## Os04g0485300 – Glucose-6-phosphate 1-dehydrogenase in Oryza sativa [Q7X7I6]

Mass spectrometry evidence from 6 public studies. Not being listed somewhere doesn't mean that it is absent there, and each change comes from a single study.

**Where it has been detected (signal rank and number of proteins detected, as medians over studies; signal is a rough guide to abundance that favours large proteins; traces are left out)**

- shoot	rank 310 of 4300 (1 study)
- shoot (Oryza sativa with Rhizoctonia solani)	rank 310 of 4300 (1 study)
- leaf	rank 430 of 7700 (4 studies, 220 to 2400)
- seed	rank 1100 of 6000 (1 study)
- seedling	rank 920 of 4200 (1 study)

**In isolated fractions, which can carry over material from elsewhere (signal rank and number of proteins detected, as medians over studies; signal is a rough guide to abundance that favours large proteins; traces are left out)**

- shoot, extracellular vesicles	rank 560 of 3900 (1 study)
- shoot, extracellular vesicles (Oryza sativa with Rhizoctonia solani)	rank 660 of 3300 (1 study)

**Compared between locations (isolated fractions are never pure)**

- seed vs leaf — Oryza sativa — 4.4x lower (n=3)